Protein changes from late G1 to G2/M in mouse activated CD8 T cells

Activated OT-1 CD8 T cells were fixed and flow-sorted by cell cycle phase. Cells with 4N DNA content, in G2 or mitosis, are compared here with late G1 cells, which have 2N DNA and high phospho-Rb.

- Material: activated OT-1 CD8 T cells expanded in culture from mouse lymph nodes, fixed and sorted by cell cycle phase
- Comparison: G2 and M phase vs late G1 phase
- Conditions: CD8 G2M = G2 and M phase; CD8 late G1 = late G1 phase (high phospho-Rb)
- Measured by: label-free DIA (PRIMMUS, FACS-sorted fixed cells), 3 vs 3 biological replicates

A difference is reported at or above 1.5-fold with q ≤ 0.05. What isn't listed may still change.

Of 6712 proteins tested, 85 were higher and 13 lower in “CD8 G2M” than in “CD8 late G1”.

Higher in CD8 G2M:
- Pimreg [Q8BFY7] — 8.4-fold
- Ccnb1 [P24860] — 8.3-fold
- Prc1 [Q99K43] — 7.8-fold
- Cdc20 [Q9JJ66] — 6.9-fold
- Neil3 [Q8K203] — 6.4-fold
- Sgo2a [Q7TSY8] — 6.3-fold
- Nusap1 [Q9ERH4] — 6.3-fold
- Ckap2l [Q7TS74] — 6.2-fold
- Plk1 [Q07832] — 5.1-fold
- Hmmr [Q00547] — 5-fold
- Kif20a [P97329] — 4.9-fold
- Kif18b [Q6PFD6] — 4.6-fold
- Gtse1 [Q8R080] — 4.5-fold
- Tpx2 [A2APB8] — 4.4-fold
- Ccna2 [P51943] — 4.3-fold
- Cenpe [Q6RT24] — 4.3-fold
- Depdc1b [Q8BH88] — 4.1-fold
- Pttg1 [Q9CQJ7] — 4-fold
- Kif23 [E9Q5G3] — 3.8-fold
- Aurka [P97477] — 3.7-fold
- Knl1 [Q66JQ7] — 3.5-fold
- Fzr1 [Q9R1K5] — 3.5-fold
- Kif22 [Q3V300] — 3.5-fold
- Cdca3 [Q99M54] — 3.5-fold
- Arhgap11a [Q80Y19] — 3.5-fold
- Arhgap19 [Q8BRH3] — 3.4-fold
- Prr11 [Q8BHE0] — 3.3-fold
- Sgo1 [Q9CXH7] — 3.3-fold
- Racgap1 [Q9WVM1] — 3.3-fold
- Ect2 [Q07139] — 3.2-fold
- Bub1b [Q9Z1S0] — 3.1-fold
- Spag5 [Q7TME2] — 2.9-fold
- Lrp1 [Q91ZX7] — 2.8-fold
- Espl1 [P60330] — 2.8-fold
- Kifc1 [Q9QWT9] — 2.7-fold
- Ndc80 [Q9D0F1] — 2.7-fold
- Ska3 [Q8C263] — 2.6-fold
- Ccnb2 [P30276] — 2.6-fold
- Kif11 [Q6P9P6] — 2.6-fold
- Nuf2 [Q99P69] — 2.6-fold
- Spdl1 [Q923A2] — 2.6-fold
- Aurkb [O70126] — 2.6-fold
- Gas2l3 [Q3UWW6] — 2.6-fold
- Cdca5 [Q9CPY3] — 2.5-fold
- Aspm [Q8CJ27] — 2.4-fold
- Incenp [Q9WU62] — 2.4-fold
- Dlgap5 [Q8K4R9] — 2.4-fold
- Arhgef39 [Q66JY6] — 2.3-fold
- Wasl [Q91YD9] — 2.3-fold
- Kif14 [L0N7N1] — 2.2-fold
- Bub1 [O08901] — 2.2-fold
- Stil [Q60988] — 2.2-fold
- Ckap2 [Q3V1H1] — 2.2-fold
- Ttk [P35761] — 2.1-fold
- Fam83d [Q9D7I8] — 2.1-fold
- Melk [Q61846] — 2.1-fold
- Anln [Q8K298] — 2.1-fold
- Tacc3 [Q9JJ11] — 2-fold
- Rrm2 [P11157] — 2-fold
- Birc5 [O70201] — 2-fold
- Ska2 [Q9CR46] — 1.9-fold
- Smim12 [Q78RX3] — 1.9-fold
- Kpna2 [P52293] — 1.9-fold
- Cdca2 [Q14B71] — 1.9-fold
- Gmnn [O88513] — 1.9-fold
- Sass6 [Q80UK7] — 1.8-fold
- Hjurp [Q6PG16] — 1.8-fold
- Nde1 [Q9CZA6] — 1.8-fold
- Fam111a [Q9D2L9] — 1.8-fold
- Diaph3 [Q9Z207] — 1.8-fold
- Kif20b [Q80WE4] — 1.7-fold
- Spc24 [Q9D083] — 1.7-fold
- Ube2c [Q9D1C1] — 1.7-fold
- Cdca8 [Q8BHX3] — 1.7-fold
- Spc25 [Q3UA16] — 1.7-fold
- Ube2s [Q921J4] — 1.7-fold
- Atf6b [O35451] — 1.7-fold
- Enkd1 [Q7TSV9] — 1.6-fold
- Cdc7 [Q9Z0H0] — 1.6-fold
- Mis18bp1 [Q80WQ8] — 1.6-fold
- Knstrn [Q9D9Z1] — 1.6-fold
- Brca1 [P48754] — 1.6-fold
- Blm [O88700] — 1.5-fold
- Cep72 [Q9D3R3] — 1.5-fold
- Sapcd2 [Q9D818] — 1.5-fold

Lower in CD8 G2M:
- Slbp [P97440] — 2.4-fold
- Ung [P97931] — 2.4-fold
- Sprtn [G3X912] — 2.1-fold
- Itga9 [B8JK39] — 1.8-fold
- Nucks1 [Q80XU3] — 1.8-fold
- Cdt1 [Q8R4E9] — 1.7-fold
- Dtl [Q3TLR7] — 1.6-fold
- Ifitm2 [Q99J93] — 1.6-fold
- Ccne1 [Q61457] — 1.6-fold
- Kif21a [Q9QXL2] — 1.6-fold
- Fdx1 [P46656] — 1.6-fold
- Zbtb8a [Q9CWH1] — 1.5-fold
- Rab28 [Q99KL7] — 1.5-fold

Mitotic cyclins and regulators rise most, including cyclin B1, Cdc20, Plk1, Aurora A, PRC1 and kinesins of the spindle and cytokinesis machinery. The G1/S factors Cdt1, cyclin E1, Slbp and Dtl are lower in G2/M, as expected from their degradation after S-phase entry.